== THD1 – Threonine deaminase___(1 of 1) K01754 - threonine dehydratase (E4.3.1.19, ilvA, tdcB), Chlamydomonas reinhardtii ==

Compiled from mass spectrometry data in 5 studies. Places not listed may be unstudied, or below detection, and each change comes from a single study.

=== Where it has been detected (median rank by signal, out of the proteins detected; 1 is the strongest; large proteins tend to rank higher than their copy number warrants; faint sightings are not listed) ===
• cultured cells: rank 1400 of 2900 (4 studies, 890 to 1600)

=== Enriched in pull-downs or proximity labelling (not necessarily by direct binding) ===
• anti-HA pull-downs from Chlamydomonas reinhardtii cells | HA-tagged uL5 pull-down (chloramphenicol) vs untagged control pull-down | 6.7× (n=3)
• anti-HA pull-downs from Chlamydomonas reinhardtii cells | HA-tagged uS3 pull-down (chloramphenicol) vs wild-type untagged control pull-down | 16× (n=3)